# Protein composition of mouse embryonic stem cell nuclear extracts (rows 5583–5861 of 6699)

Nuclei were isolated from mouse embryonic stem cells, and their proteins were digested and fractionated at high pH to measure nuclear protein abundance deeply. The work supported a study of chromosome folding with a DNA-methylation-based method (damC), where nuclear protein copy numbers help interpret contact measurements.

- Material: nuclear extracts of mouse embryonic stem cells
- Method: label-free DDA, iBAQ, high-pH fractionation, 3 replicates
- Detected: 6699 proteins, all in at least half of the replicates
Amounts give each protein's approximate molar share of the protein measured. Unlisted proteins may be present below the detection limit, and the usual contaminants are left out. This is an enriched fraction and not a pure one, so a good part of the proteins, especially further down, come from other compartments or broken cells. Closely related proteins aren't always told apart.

- Slc15a1 Solute carrier family 15 member 1 [Q9JIP7] | 1.1 ppm, found in 2 of 3
- Pcyt1b Choline-phosphate cytidylyltransferase B [Q811Q9] | 1.1 ppm, found in 2 of 3
- Tes Testin [P47226] | 1.1 ppm
- Dicer1 Endoribonuclease Dicer [Q8R418] | 1.1 ppm
- Krcc1 Lysine-rich coiled-coil protein 1 [Q99JT5] | 1.1 ppm
- Bcl3 B-cell lymphoma 3 protein homolog [Q9Z2F6] | 1.1 ppm
- Hdx Highly divergent homeobox [Q14B70] | 1.1 ppm
- Atg101 Autophagy-related protein 101 [Q9D8Z6] | 1.1 ppm
- Stat2 Signal transducer and activator of transcription 2 [Q9WVL2] | 1.1 ppm
- Pan2 PAN2-PAN3 deadenylation complex catalytic subunit Pan2 [Q8BGF7] | 1.1 ppm
- Slc25a16 Solute carrier family 25 member 16 [Q8C0K5] | 1.1 ppm, found in 2 of 3
- Bpnt1 3'(2'),5'-bisphosphate nucleotidase 1 [Q9Z0S1] | 1.1 ppm
- Ube3c Ubiquitin-protein ligase E3C [Q80U95] | 1.1 ppm
- Gpat4 Glycerol-3-phosphate acyltransferase 4 [Q8K2C8] | 1.1 ppm
- Rbak RB-associated KRAB zinc finger protein [Q8BQC8] | 1.1 ppm
- Psen1 Presenilin-1 [P49769] | 1.1 ppm, found in 2 of 3
- Mrtfa Myocardin-related transcription factor A [Q8K4J6] | 1.1 ppm, found in 2 of 3
- Ptprf Receptor-type tyrosine-protein phosphatase F [A2A8L5] | 1.1 ppm
- Camsap1 Calmodulin-regulated spectrin-associated protein 1 [A2AHC3] | 1.1 ppm
- Rnf187 E3 ubiquitin-protein ligase RNF187 [Q8BFX1] | 1.1 ppm, found in 2 of 3
- Foxo3 Forkhead box protein O3 [Q9WVH4] | 1.1 ppm
- Apc Adenomatous polyposis coli protein [Q61315] | 1.1 ppm
- Stau2 Double-stranded RNA-binding protein Staufen homolog 2 [Q8CJ67] | 1.1 ppm
- Cat Catalase [P24270] | 1.1 ppm
- Lrrc1 Leucine-rich repeat-containing protein 1 [Q80VQ1] | 1.1 ppm, found in 2 of 3
- Raver2 Ribonucleoprotein PTB-binding 2 [Q7TPD6] | 1.1 ppm
- Kctd10 BTB/POZ domain-containing adapter for CUL3-mediated RhoA degradation protein 3 [Q922M3] | 1.1 ppm
- Rrn3 RNA polymerase I-specific transcription initiation factor RRN3 [B2RS91] | 1.1 ppm
- Shfl Shiftless antiviral inhibitor of ribosomal frameshifting protein homolog [Q8CAK3] | 1.1 ppm
- Zcwpw1 Zinc finger CW-type PWWP domain protein 1 [Q6IR42] | 1.1 ppm
- Dzip3 E3 ubiquitin-protein ligase DZIP3 [Q7TPV2] | 1.1 ppm
- Itprid2 Protein ITPRID2 [Q922B9] | 1.1 ppm
- Itgb1bp1 Integrin beta-1-binding protein 1 [O35671] | 1.1 ppm, found in 2 of 3
- Shc1 SHC-transforming protein 1 [P98083] | 1.1 ppm
- Ptprk Receptor-type tyrosine-protein phosphatase kappa [P35822] | 1.1 ppm
- Stom Stomatin [P54116] | 1.1 ppm
- Arhgef11 Rho guanine nucleotide exchange factor 11 [Q68FM7] | 1.1 ppm
- Tbc1d5 TBC1 domain family member 5 [Q80XQ2] | 1.1 ppm
- Zscan4b Zinc finger and SCAN domain containing 4B [E9Q3G0] | 1.1 ppm, found in 2 of 3
- Pecam1 Platelet endothelial cell adhesion molecule [Q08481] | 1.1 ppm
- Cep290 Centrosomal protein of 290 kDa [Q6A078] | 1.1 ppm
- Gpsm2 G-protein-signaling modulator 2 [Q8VDU0] | 1.1 ppm
- Rhox10 Reproductive homeobox 10 [Q4TU83] | 1.1 ppm
- Ptrh1 Probable peptidyl-tRNA hydrolase [Q8BW00] | 1.1 ppm, found in 2 of 3
- Znf750 Zinc finger protein 750 [Q8BH05] | 1.1 ppm
- Rmc1 Regulator of MON1-CCZ1 complex [Q8VC42] | 1.1 ppm, found in 2 of 3
- Zfhx3 Zinc finger homeobox protein 3 [Q61329] | 1 ppm
- Ikbip Inhibitor of nuclear factor kappa-B kinase-interacting protein [Q9DBZ1] | 1 ppm, found in 2 of 3
- Gatb Glutamyl-tRNA(Gln) amidotransferase subunit B, mitochondrial [Q99JT1] | 1 ppm
- Zbtb25 Zinc finger and BTB domain-containing protein 25 [G3UW50] | 1 ppm
- Ocln Occludin [Q61146] | 1 ppm, found in 2 of 3
- Glt8d1 Glycosyltransferase 8 domain-containing protein 1 [Q6NSU3] | 1 ppm
- Grhpr Glyoxylate reductase/hydroxypyruvate reductase [Q91Z53] | 1 ppm, found in 2 of 3
- Bbc3 Bcl-2-binding component 3 [Q99ML1] | 1 ppm, found in 2 of 3
- Faap100 Fanconi anemia core complex-associated protein 100 [A2ACJ2] | 1 ppm
- Kiaa0753 Protein moonraker [Q6A000] | 1 ppm
- Aldh7a1 Alpha-aminoadipic semialdehyde dehydrogenase [Q9DBF1] | 1 ppm, found in 2 of 3
- Fbrsl1 Fibrosin-like 1 [E9Q9T0] | 1 ppm
- Meak7 MTOR-associated protein MEAK7 [Q8K0P3] | 1 ppm
- Znf692 Zinc finger protein 692 [Q3U381] | 1 ppm, found in 2 of 3
- 2610021A01Rik RIKEN cDNA 2610021A01 gene [E9Q0Q3] | 1 ppm
- Oga Protein O-GlcNAcase [Q9EQQ9] | 1 ppm
- Aldoc Fructose-bisphosphate aldolase C [P05063] | 1 ppm, found in 2 of 3
- Lrrc8a Volume-regulated anion channel subunit LRRC8A [Q80WG5] | 1 ppm
- Prkag1 5'-AMP-activated protein kinase subunit gamma-1 [O54950] | 1 ppm, found in 2 of 3
- Uck2 Uridine-cytidine kinase 2 [Q99PM9] | 1 ppm, found in 2 of 3
- Gm45871 Predicted gene 45871 [A0A1B0GRI9] | 1 ppm
- Gm28557 Predicted gene 28557 [A0A087WQQ0] | 1 ppm
- Synrg Synergin gamma [Q5SV85] | 1 ppm
- Crat Carnitine O-acetyltransferase [P47934] | 1 ppm
- Phc2 Polyhomeotic-like protein 2 [Q9QWH1] | 1 ppm
- Ubap1 Ubiquitin-associated protein 1 [Q8BH48] | 1 ppm, found in 2 of 3
- Cers5 Ceramide synthase 5 [Q9D6K9] | 1 ppm, found in 2 of 3
- Atmin ATM interactor [Q6P9S1] | 1 ppm
- Rasip1 Ras-interacting protein 1 [Q3U0S6] | 1 ppm
- Asap1 Arf-GAP with SH3 domain, ANK repeat and PH domain-containing protein 1 [Q9QWY8] | 1 ppm
- Zfp442 Zinc finger protein 442 [A2AQA0] | 1 ppm
- Map2k2 Dual specificity mitogen-activated protein kinase kinase 2 [Q63932] | 1 ppm
- Ccdc66 Coiled-coil domain-containing protein 66 [Q6NS45] | 1 ppm
- Lrr1 Leucine-rich repeat protein 1 [D3YY91] | 1 ppm, found in 2 of 3
- Fbxo46 F-box only protein 46 [Q8BG80] | 1 ppm
- Selenof Selenoprotein F [Q9ERR7] | 1 ppm, found in 2 of 3
- Abcb8 Mitochondrial potassium channel ATP-binding subunit [Q9CXJ4] | 1 ppm
- Zfp454 Zinc finger protein 454 [Q5NCH7] | 1 ppm, found in 2 of 3
- Nhsl1 NHS-like protein 1 [Q8CAF4] | 1 ppm
- Extl3 Exostosin-like 3 [Q9WVL6] | 0.99 ppm
- Gcsh Glycine cleavage system H protein, mitochondrial [Q91WK5] | 0.99 ppm, found in 2 of 3
- Ssx2ip Afadin- and alpha-actinin-binding protein [Q8VC66] | 0.99 ppm, found in 2 of 3
- Ap5z1 AP-5 complex subunit zeta-1 [Q3U829] | 0.99 ppm
- Kifap3 Kinesin-associated protein 3 [P70188] | 0.99 ppm
- Acad8 Isobutyryl-CoA dehydrogenase, mitochondrial [Q9D7B6] | 0.99 ppm, found in 2 of 3
- Pkn1 Serine/threonine-protein kinase N1 [P70268] | 0.99 ppm
- Pbx1 Pre-B-cell leukemia transcription factor 1 [P41778] | 0.99 ppm
- Rad52 DNA repair protein RAD52 homolog [P43352] | 0.99 ppm, found in 2 of 3
- Grb10 Growth factor receptor-bound protein 10 [Q60760] | 0.98 ppm
- Serinc1 Serine incorporator 1 [Q9QZI8] | 0.98 ppm
- Znf580 Zinc finger protein 580 [Q9DB38] | 0.98 ppm, found in 2 of 3
- Rbbp8 DNA endonuclease RBBP8 [Q80YR6] | 0.98 ppm
- Mtmr12 Myotubularin-related protein 12 [Q80TA6] | 0.98 ppm
- Ppfibp2 Liprin-beta-2 [O35711] | 0.98 ppm
- Cpap Centrosomal P4.1-associated protein [Q569L8] | 0.98 ppm
- Dpy19l3 Protein C-mannosyl-transferase DPY19L3 [Q71B07] | 0.98 ppm
- Cenpl Centromere protein L [Q3U3S3] | 0.98 ppm, found in 2 of 3
- Psme4 Proteasome activator complex subunit 4 [Q5SSW2] | 0.97 ppm
- Zfp871 Zinc finger protein 871 [Q80XN4] | 0.97 ppm
- Kptn KICSTOR complex protein kaptin [Q8VCX6] | 0.97 ppm, found in 2 of 3
- Sphk2 Sphingosine kinase 2 [Q9JIA7] | 0.97 ppm
- Ubr4 E3 ubiquitin-protein ligase UBR4 [A2AN08] | 0.97 ppm
- Dlc1 Rho GTPase-activating protein 7 [Q9R0Z9] | 0.96 ppm
- Bcorl1 BCL-6 corepressor-like protein 1 [A2AQH4] | 0.96 ppm
- Cdr2l Cerebellar degeneration-related protein 2-like [A2A6T1] | 0.96 ppm
- Ttc8 Tetratricopeptide repeat protein 8 [Q8VD72] | 0.96 ppm, found in 2 of 3
- Dnajb14 DnaJ homolog subfamily B member 14 [Q149L6] | 0.96 ppm
- Mxra7 Matrix-remodeling-associated protein 7 [Q9CZH7] | 0.96 ppm
- Nudt9 ADP-ribose pyrophosphatase, mitochondrial [Q8BVU5] | 0.96 ppm
- Usp33 Ubiquitin carboxyl-terminal hydrolase 33 [Q8R5K2] | 0.96 ppm
- Trim56 E3 ubiquitin-protein ligase TRIM56 [Q80VI1] | 0.96 ppm
- Gm4779 Predicted gene 4779 [A0A1B0GR91] | 0.96 ppm
- Rasal2 RAS protein activator like 2 [D3YUS5] | 0.96 ppm
- Nudt4 Diphosphoinositol polyphosphate phosphohydrolase 2 [Q8R2U6] | 0.96 ppm
- Def6 Differentially expressed in FDCP 6 [Q8C2K1] | 0.95 ppm
- Larp1b La ribonucleoprotein 1B [Q3TQS1] | 0.95 ppm
- Fyco1 FYVE and coiled-coil domain-containing protein 1 [Q8VDC1] | 0.95 ppm
- Secisbp2l Selenocysteine insertion sequence-binding protein 2-like [Q6A098] | 0.95 ppm
- Rasa4 Ras GTPase-activating protein 4 [Q6PFQ7] | 0.95 ppm
- Agap3 Arf-GAP with GTPase, ANK repeat and PH domain-containing protein 3 [Q8VHH5] | 0.95 ppm
- Qtrt2 Queuine tRNA-ribosyltransferase accessory subunit 2 [B8ZXI1] | 0.95 ppm, found in 2 of 3
- Smyd5 Protein-lysine N-trimethyltransferase SMYD5 [Q3TYX3] | 0.95 ppm, found in 2 of 3
- Aldh6a1 Methylmalonate-semialdehyde/malonate-semialdehyde dehydrogenase [acylating], mitochondrial [Q9EQ20] | 0.94 ppm
- Uggt1 UDP-glucose:glycoprotein glucosyltransferase 1 [Q6P5E4] | 0.94 ppm
- Zdhhc20 Palmitoyltransferase ZDHHC20 [Q5Y5T1] | 0.94 ppm, found in 2 of 3
- Clip1 CAP-Gly domain-containing linker protein 1 [Q922J3] | 0.94 ppm
- Rabep1 Rab GTPase-binding effector protein 1 [O35551] | 0.94 ppm
- Nek3 Serine/threonine-protein kinase Nek3 [Q9R0A5] | 0.94 ppm
- Clock Circadian locomoter output cycles protein kaput [O08785] | 0.94 ppm
- Rassf1 Ras association domain-containing protein 1 [Q99MK9] | 0.93 ppm
- Khdc3 KH domain-containing protein 3 [Q9CWU5] | 0.93 ppm
- Hmgxb3 HMG box domain containing 3 [G3X9M3] | 0.93 ppm
- Keap1 Kelch-like ECH-associated protein 1 [Q9Z2X8] | 0.93 ppm
- Mageb16 Melanoma-associated antigen B16 [Q9CWV4] | 0.93 ppm
- Pwwp2b PWWP domain-containing protein 2B [E9Q9M8] | 0.93 ppm
- Armh3 Armadillo-like helical domain-containing protein 3 [Q6PD19] | 0.93 ppm
- Slc12a6 Solute carrier family 12 member 6 [Q924N4] | 0.92 ppm
- Gin1 Gypsy retrotransposon integrase-like protein 1 [Q8K259] | 0.92 ppm
- Acap2 Arf-GAP with coiled-coil, ANK repeat and PH domain-containing protein 2 [Q6ZQK5] | 0.92 ppm
- 1700030K09Rik Uncharacterized protein C19orf44 homolog [Q922C1] | 0.92 ppm
- Chfr E3 ubiquitin-protein ligase CHFR [Q810L3] | 0.92 ppm, found in 2 of 3
- Nek4 Serine/threonine-protein kinase Nek4 [Q9Z1J2] | 0.92 ppm
- Nubp1 Cytosolic Fe-S cluster assembly factor NUBP1 [Q9R060] | 0.91 ppm, found in 2 of 3
- Gbf1 Golgi-specific brefeldin A-resistance guanine nucleotide exchange factor 1 [Q6DFZ1] | 0.91 ppm
- Nav2 Neuron navigator 2 [V9GXT3] | 0.91 ppm
- Enox2 Ecto-NOX disulfide-thiol exchanger 2 [Q8R0Z2] | 0.91 ppm
- Zyg11b Protein zyg-11 homolog B [Q3UFS0] | 0.91 ppm
- Arap1 Arf-GAP with Rho-GAP domain, ANK repeat and PH domain-containing protein 1 [Q4LDD4] | 0.91 ppm
- Syne4 Nesprin-4 [Q8CII8] | 0.91 ppm, found in 2 of 3
- Rmdn2 Regulator of microtubule dynamics protein 2 [Q8BSE0] | 0.91 ppm
- 4933427D14Rik RIKEN cDNA 4933427D14 gene [A0A0N4SUT6] | 0.91 ppm
- Mapk13 Mitogen-activated protein kinase 13 [Q9Z1B7] | 0.91 ppm
- Borcs6 BLOC-1-related complex subunit 6 [Q9D6W8] | 0.9 ppm
- Gas2l1 GAS2-like protein 1 [Q8JZP9] | 0.9 ppm, found in 2 of 3
- Mfn1 Mitofusin-1 [Q811U4] | 0.9 ppm
- Gprc5b G-protein coupled receptor family C group 5 member B [Q923Z0] | 0.9 ppm
- Nit2 Omega-amidase NIT2 [Q9JHW2] | 0.9 ppm, found in 2 of 3
- Cep97 Centrosomal protein of 97 kDa [Q9CZ62] | 0.9 ppm
- Nab1 NGFI-A-binding protein 1 [Q61122] | 0.9 ppm
- Hspa2 Heat shock-related 70 kDa protein 2 [P17156] | 0.89 ppm, found in 2 of 3
- Sec23ip SEC23-interacting protein [Q6NZC7] | 0.89 ppm
- Pak1 Serine/threonine-protein kinase PAK 1 [O88643] | 0.89 ppm
- Tmco6 Transmembrane and coiled-coil domain-containing protein 6 [Q8BQX5] | 0.89 ppm
- Tm9sf1 Transmembrane 9 superfamily member 1 [Q9DBU0] | 0.89 ppm, found in 2 of 3
- Ctdsp1 Carboxy-terminal domain RNA polymerase II polypeptide A small phosphatase 1 [P58466] | 0.89 ppm, found in 2 of 3
- Ankrd27 Ankyrin repeat domain-containing protein 27 [Q3UMR0] | 0.89 ppm, found in 2 of 3
- Rcbtb1 RCC1 and BTB domain-containing protein 1 [Q6NXM2] | 0.89 ppm, found in 2 of 3
- Sprtn DNA-dependent metalloprotease SPRTN [G3X912] | 0.89 ppm
- Brox BRO1 domain-containing protein BROX [Q8K2Q7] | 0.89 ppm, found in 2 of 3
- B4galt1 Beta-1,4-galactosyltransferase 1 [P15535] | 0.88 ppm, found in 2 of 3
- Stk38l Serine/threonine-protein kinase 38-like [Q7TSE6] | 0.88 ppm
- Gas8 Dynein regulatory complex subunit 4 [Q60779] | 0.88 ppm
- Obsl1 Obscurin-like protein 1 [D3YYU8] | 0.88 ppm
- Znf142 Zinc finger protein 142 [G5E869] | 0.88 ppm
- Dcaf12 DDB1- and CUL4-associated factor 12 [Q8BGZ3] | 0.88 ppm
- Ccdc126 Coiled-coil domain-containing protein 126 [Q8BIS8] | 0.88 ppm
- Tmem39b Transmembrane protein 39B [Q810L4] | 0.88 ppm, found in 2 of 3
- Gga1 ADP-ribosylation factor-binding protein GGA1 [Q8R0H9] | 0.88 ppm, found in 2 of 3
- Mapk8 Mitogen-activated protein kinase 8 [Q91Y86] | 0.88 ppm
- Alkbh7 Alpha-ketoglutarate-dependent dioxygenase alkB homolog 7, mitochondrial [Q9D6Z0] | 0.88 ppm, found in 2 of 3
- Armcx5 Armadillo repeat-containing X-linked protein 5 [Q3UZB0] | 0.87 ppm
- Mvk Mevalonate kinase [Q9R008] | 0.87 ppm
- Trim13 E3 ubiquitin-protein ligase TRIM13 [Q9CYB0] | 0.87 ppm, found in 2 of 3
- Nmes1 Normal mucosa of esophagus-specific gene 1 protein [Q810Q5] | 0.87 ppm, found in 2 of 3
- Zfp599 Zinc finger protein 599 [E9PWP1] | 0.87 ppm
- Foxr2 Forkhead box protein R2 [Q3UM89] | 0.87 ppm, found in 2 of 3
- Cntfr Ciliary neurotrophic factor receptor subunit alpha [O88507] | 0.87 ppm, found in 2 of 3
- Fgd6 FYVE, RhoGEF and PH domain-containing protein 6 [Q69ZL1] | 0.87 ppm
- Prr36 Proline rich 36 [E9PV26] | 0.87 ppm
- Glmn Glomulin [Q8BZM1] | 0.87 ppm
- Abhd6 Monoacylglycerol lipase ABHD6 [Q8R2Y0] | 0.87 ppm
- Mns1 Meiosis-specific nuclear structural protein 1 [Q61884] | 0.86 ppm
- Ablim1 Actin-binding LIM protein 1 [E9Q9Q7] | 0.86 ppm
- Ankrd28 Serine/threonine-protein phosphatase 6 regulatory ankyrin repeat subunit A [Q505D1] | 0.86 ppm
- Ero1a ERO1-like protein alpha [Q8R180] | 0.86 ppm
- Clcn2 Chloride channel protein 2 [Q9R0A1] | 0.86 ppm
- Pomgnt1 Protein O-linked-mannose beta-1,2-N-acetylglucosaminyltransferase 1 [Q91X88] | 0.86 ppm
- Mapkapk5 MAP kinase-activated protein kinase 5 [O54992] | 0.86 ppm, found in 2 of 3
- Edrf1 Erythroid differentiation-related factor 1 [Q6GQV7] | 0.86 ppm
- Tmco3 Transmembrane and coiled-coil domain-containing protein 3 [Q8BH01] | 0.86 ppm, found in 2 of 3
- Tm7sf3 Transmembrane 7 superfamily member 3 [Q9CRG1] | 0.85 ppm, found in 2 of 3
- Rad1 Cell cycle checkpoint protein RAD1 [Q9QWZ1] | 0.85 ppm, found in 2 of 3
- Mterf4 Transcription termination factor 4, mitochondrial [Q8BVN4] | 0.85 ppm
- Rpl37 Large ribosomal subunit protein eL37 [Q9D823] | 0.85 ppm, found in 2 of 3
- Cep350 Centrosome-associated protein 350 [E9Q309] | 0.85 ppm
- Yars1 Tyrosine--tRNA ligase, cytoplasmic [Q91WQ3] | 0.85 ppm
- Nav1 Neuron navigator 1 [Q8CH77] | 0.85 ppm
- Eml3 Echinoderm microtubule-associated protein-like 3 [Q8VC03] | 0.84 ppm
- Mrpl34 Large ribosomal subunit protein bL34m [Q99N91] | 0.84 ppm, found in 2 of 3
- Gclc Glutamate--cysteine ligase catalytic subunit [P97494] | 0.84 ppm, found in 2 of 3
- Dnph1 5-hydroxymethyl-dUMP N-hydrolase [Q80VJ3] | 0.84 ppm
- Dedd Death effector domain-containing protein [Q9Z1L3] | 0.84 ppm, found in 2 of 3
- Cmip C-Maf-inducing protein [Q9D486] | 0.84 ppm
- Pigb GPI alpha-1,2-mannosyltransferase 3 [Q9JJQ0] | 0.84 ppm
- Zfp971 Zinc finger protein 971 [A2BFG8] | 0.84 ppm
- Ccdc28a Coiled-coil domain containing 28A [Q3UFK1] | 0.83 ppm
- Myh14 Myosin-14 [Q6URW6] | 0.83 ppm
- Pi4k2b Phosphatidylinositol 4-kinase type 2-beta [Q8CBQ5] | 0.83 ppm
- Amotl2 Angiomotin-like protein 2 [Q8K371] | 0.83 ppm
- Cand2 Cullin-associated NEDD8-dissociated protein 2 [Q6ZQ73] | 0.83 ppm
- Wdr11 WD repeat-containing protein 11 [Q8K1X1] | 0.83 ppm
- Fntb Protein farnesyltransferase subunit beta [Q8K2I1] | 0.82 ppm
- Ankmy2 Ankyrin repeat and MYND domain-containing protein 2 [Q3TPE9] | 0.82 ppm
- Kif1c Kinesin-like protein KIF1C [O35071] | 0.82 ppm
- 1110065P20Rik Uncharacterized protein C1orf122 homolog [B1ARW8] | 0.82 ppm, found in 2 of 3
- Nek2 Serine/threonine-protein kinase Nek2 [O35942] | 0.82 ppm
- Xrcc3 DNA repair protein XRCC3 [Q9CXE6] | 0.82 ppm
- Cldn12 Claudin-12 [Q9ET43] | 0.81 ppm, found in 2 of 3
- Wnk3 Serine/threonine-protein kinase WNK3 [Q80XP9] | 0.81 ppm, found in 2 of 3
- Zfp58 Zinc finger protein 58 [P16372] | 0.81 ppm, found in 2 of 3
- Znf146 Zinc finger protein OZF [Q8BQN6] | 0.81 ppm
- Dnajc4 DnaJ homolog subfamily C member 4 [Q9D844] | 0.81 ppm
- Naga Alpha-N-acetylgalactosaminidase [Q9QWR8] | 0.81 ppm
- Rhog Rho-related GTP-binding protein RhoG [P84096] | 0.81 ppm, found in 2 of 3
- Zc3h7a Zinc finger CCCH type containing 7 A [E9PWW6] | 0.81 ppm
- R3hcc1l Coiled-coil domain-containing protein R3HCC1L [Q8BJM3] | 0.81 ppm
- Spg11 Spatacsin [Q3UHA3] | 0.8 ppm
- Grid2 Glutamate receptor ionotropic, delta-2 [Q61625] | 0.8 ppm, found in 2 of 3
- Wdr24 GATOR2 complex protein WDR24 [Q8CFJ9] | 0.8 ppm
- Nktr NK-tumor recognition protein [P30415] | 0.8 ppm
- Rbm18 Probable RNA-binding protein 18 [Q9CR83] | 0.8 ppm, found in 2 of 3
- Parva Alpha-parvin [Q9EPC1] | 0.8 ppm, found in 2 of 3
- Taf9b Transcription initiation factor TFIID subunit 9B [Q6NZA9] | 0.8 ppm
- Sox3 Transcription factor SOX-3 [P53784] | 0.8 ppm
- Kif3a Kinesin-like protein KIF3A [P28741] | 0.79 ppm
- Srebf2 Sterol regulatory element-binding protein 2 [Q3U1N2] | 0.79 ppm
- Zfp991 Predicted gene, OTTMUSG00000010657 [Q8R1N3] | 0.79 ppm, found in 2 of 3
- Ric8a Chaperone Ric-8A [Q3TIR3] | 0.79 ppm
- R3hdm1 R3H domain containing 1 [E9Q9Q2] | 0.79 ppm
- Ift57 Intraflagellar transport protein 57 homolog [Q8BXG3] | 0.79 ppm, found in 2 of 3
- Cog8 Conserved oligomeric Golgi complex subunit 8 [Q9JJA2] | 0.79 ppm, found in 2 of 3
- Trim39 E3 ubiquitin-protein ligase TRIM39 [Q9ESN2] | 0.79 ppm
- Ociad2 OCIA domain-containing protein 2 [Q9D8W7] | 0.79 ppm, found in 2 of 3
- Actn3 Alpha-actinin-3 [O88990] | 0.79 ppm
- Ogfr Opioid growth factor receptor [Q99PG2] | 0.79 ppm
- Nrbp1 Nuclear receptor-binding protein [Q99J45] | 0.78 ppm, found in 2 of 3
- Mks1 Tectonic-like complex member MKS1 [Q5SW45] | 0.78 ppm, found in 2 of 3
- Cenatac Centrosomal AT-AC splicing factor [Q4VA36] | 0.78 ppm
- Wdr7 WD repeat-containing protein 7 [Q920I9] | 0.78 ppm
- Usp47 Ubiquitin carboxyl-terminal hydrolase 47 [Q8BY87] | 0.78 ppm
- Sqle Squalene monooxygenase [P52019] | 0.78 ppm
- Cpox Oxygen-dependent coproporphyrinogen-III oxidase, mitochondrial [P36552] | 0.78 ppm, found in 2 of 3
- Lefty2 Left-right determination factor 2 [P57785] | 0.78 ppm, found in 2 of 3
- Asb3 Ankyrin repeat and SOCS box protein 3 [Q9WV72] | 0.78 ppm
- Gpc3 Glypican-3 [Q8CFZ4] | 0.77 ppm, found in 2 of 3
- Ssh2 Protein phosphatase Slingshot homolog 2 [Q5SW75] | 0.77 ppm
- Tcf7l2 Transcription factor 7-like 2 [F6WPX2] | 0.77 ppm, found in 2 of 3
- Zfp11 Zinc finger protein 11 [P10751] | 0.77 ppm, found in 2 of 3
- Ddx4 ATP-dependent RNA helicase DDX4 [Q61496] | 0.77 ppm
- Tnk1 Non-receptor tyrosine-protein kinase TNK1 [Q99ML2] | 0.77 ppm, found in 2 of 3
- Zfp341 Zinc finger protein 341 [A2AVM0] | 0.77 ppm
- Tmtc4 Protein O-mannosyl-transferase TMTC4 [Q8BG19] | 0.77 ppm
- Top1mt DNA topoisomerase I, mitochondrial [Q8R4U6] | 0.77 ppm